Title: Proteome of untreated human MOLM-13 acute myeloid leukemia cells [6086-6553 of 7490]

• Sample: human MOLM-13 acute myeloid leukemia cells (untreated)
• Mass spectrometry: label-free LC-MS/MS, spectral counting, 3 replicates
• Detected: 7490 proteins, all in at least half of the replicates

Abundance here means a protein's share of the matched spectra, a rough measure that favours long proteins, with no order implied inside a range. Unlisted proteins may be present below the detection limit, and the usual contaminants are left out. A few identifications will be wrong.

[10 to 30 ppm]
ABCA1; ABCA10; ABCB5; ABCC9; ACBD4; ADAMTS13; ADAMTS20; ADAMTS9; ADAMTSL1; ADAMTSL3; ADAP1; ADAT1; ADCY3; ADGRB1; ADGRL2; AFF2; AGXT2; ALDH1A3; ALDH7A1.
AMOT; AMOTL1; AMPD1/AMPD3; ANKH; ANKRD31; ANKRD34B; ANKRD50; ANTXR1; AOPEP; APOBEC3G; APOOL; APP; ARHGAP23; ARHGAP9; ARID4B; ARID5B; ARMC9; ARMH3; AS3MT.
ATE1; ATP13A2; ATP2B2; ATP6V1B1; ATP6V1F; ATP8B4; B4GALNT4; BAK1; BBS1; BCL11A; BEND2; BEST1; BNC1; BORA; BRF1; BST1; BTN1A1; C17orf78; C1orf198.
C1R; C2CD3; C2orf69; C3orf38; C5orf34; C8orf34; CACNA2D4; CARD10; CATSPERG; CBX2; CCDC24; CCDC62; CCM2L; CDC25C; CDH2; CDKN1A; CDRT4; CENPI; CEP126.
CEP57; CHRM4; CHST15; CLCA4; CLDND1; CLK3; CNBD2; CNGA4; COG8; COL12A1; COL17A1; COL20A1; COL6A1; COL9A2; COL9A3; CRAMP1; CSMD2; CSNK1E; CTNNA2.
CYP1B1; CYP2C8; CYP46A1; CYP7A1; CYTIP; DCLK3; DGAT1; DIP2A; DIPK2A; DROSHA; DRP2; DSC2; DTX2; ECT2; EDRF1; EEF1AKMT1; EFEMP1; EFHB; ELAVL4.
ELP4; ENG; ENO2; EPC2; EPHB6; EPN2; EPS8L2; ERBB4; ERCC4; ESRP2; FAHD2A/FAHD2B; FAM161B; FAM171A2; FAM83B; FAM83G; FANCC; FANCE; FASTKD1; FBXL18.
FBXL4; FCGRT; FECH; FER1L6; FGD2; FHAD1; FIGNL1; FLRT2; FLT1; FMNL3; FN3KRP; FOCAD; FOXS1; FRA10AC1; FSIP1; GABRA6; GAD1; GAL3ST2; GALC.
GAS6; GATA6; GGT5; GIGYF1; GIPC3; GJD2; GLRA1; GLYATL1; GNB1L; GPATCH11; GPATCH2L; GPSM2; GRAP2; GRIA4; GSTZ1; GUK1; HACE1; HERC5; HFM1.
HIF1AN; HIKESHI; HIPK2; HIRA; HLA-DQA1; HMGCR; HS2ST1; HYKK; IAH1; ICE2; IFNAR1; IFT56; IGFBP7; IGSF3; IHO1; IL18R1; IL22; IMPG1; INPP5B.
INSRR; INTS15; IP6K2; IQCB1; ITGA6; JAG1; KCNH7; KCNJ4; KCNMB2; KIAA0319L; KIF5C; KIF7; KLHDC7B; KLHL1; KLHL32; KLRC1; L3HYPDH; LAMA4; LAMTOR3.
LARGE1; LCA5L; LCLAT1; LCT; LGR6; LMO7; LRFN5; LRP12; LRP8; LRRC71; LTBP3; MACO1; MANBA; MAP3K2; MAP3K21; MAPT; MATN1; MCF2L2; MCOLN2.
MEP1A; MFSD1; Mgu; MMAA; MME; MMEL1; MMP16; MMP20; MMP3; MN1; MOXD1; MRPL52; MRTFB; MTCL3; MTFMT; MTMR12; MUCL3; MUS81; MX1.
MYH13; MYO10; MYPN; MYRF; MYZAP; NAA35; NACC2; NANOGNB; NBEAL2; NBPF11; NDUFA11; NDUFAF6; NEK11; NEK2; NET1; NEURL4; NHSL1; NID2; NME6.
NME7; NOL12; NPC1L1; NPEPL1; NPIPB5; NP_001073869.1 (perilipin-4); NP_001094891.3 (unconventional myosin-Ih); NP_001230466.1 (uncharacterized protein LOC388849); NR5A2; NRBF2; NRDE2; NT5C1B; NUAK2; NUDT7; NUDT8; NYAP2; ODAD2; OPTC; OR2L3.
OR52R1; OSBPL11; OSBPL5; OTOF; OVCH1; PALD1; PAM; PATJ; PCDH18; PCDHA5; PCDHA8; PCDHB16; PCDHGA6; PCOLCE; PCYOX1L; PDGFRA; PDPK1; PER1; PHLDB1.
PHLPP2; PIP5KL1; PITPNM1; PKD1L3; PKN3; PLA2G6; PLEKHF1; PLEKHF2; PLEKHH2; PLK3; PLXNA4; PLXNB1; PMCH; PNCK; PNPLA2; POGLUT2; POU4F2; PPT2; PRDM13.
PREPL; PRG4; PRKACB; PRMT7; PROX1; PRSS58; PTK2; PTPRS; RAB31/RAB22A; RABGGTB; RABIF; RAD1; RADX; RAI14; RAP2A; RASA4; RASGEF1B; RASSF6; RBM47.
RELT; RERE; RETREG3; RFX6; RGPD3; RGS4; RMC1; ROBO1; ROBO2; RP1L1; RPGRIP1L; RPL36AL; RPS6KB2; RRAGD/RRAGC; RTL9; RTN1; RUFY2; SDHD; SERPINA5.
SERPINI1; SH3RF2; SH3TC2; SHCBP1L; SHISA7; SHLD2; SLC25A40; SLC25A52; SLC29A1; SLC2A5; SLC35A4; SLC36A1; SLC39A11; SLC39A12; SLC41A1; SLC44A4; SLC4A10; SLC5A9; SLC6A3.
SLCO3A1; SLFN5; SLX4; SMOX; SNIP1; SNX10; SNX17; SNX29; SPAG1; SPATA31C1/SPATA31C2; SPATA31D1; SRCIN1; SRY; SSH2; ST3GAL6; STARD4; STAT4; STK33; STON1.
STON2; STX17; SYCP2L; SYT10; SYTL2; TAB3; TANGO6; TANK; TBCK; TBKBP1; TCTN3; TEPSIN; TEX9; TFB1M; TGDS; TGFBRAP1; TICRR; TIMM22; TLK2.
TMCC2; TMEM160; TMPRSS11F; TRAM1L1; TRAPPC9; TRIM4; TRIM44; TRIM59; TRPM4; TRPS1; TRUB1; TSEN15; TSNARE1; TUBGCP5; TXLNB; TXNDC2; UBE3B; UQCC1; UQCC3.
URGCP; VASH1; VMA22; VPS26C; VWF; WDR59; WDR7; XP_001713822.2 (uncharacterized protein C19orf68); XP_003118847.2 (WD repeat-containing protein on Y chromosome); XP_003403542.2 (protein monoglycylase TTLL8); XP_003960990.1 (voltage-dependent N-type calcium channel subunit alpha-1B-like); YIF1A; YKT6; ZBTB21; ZBTB42/ZBTB18; ZC3H6; ZDHHC5; ZFAND5; ZFR2.
ZFYVE19; ZMAT2; ZNF177; ZNF22; ZNF23; ZNF333; ZNF34; ZNF433; ZNF521; ZNF627; ZNF740; ZSCAN30.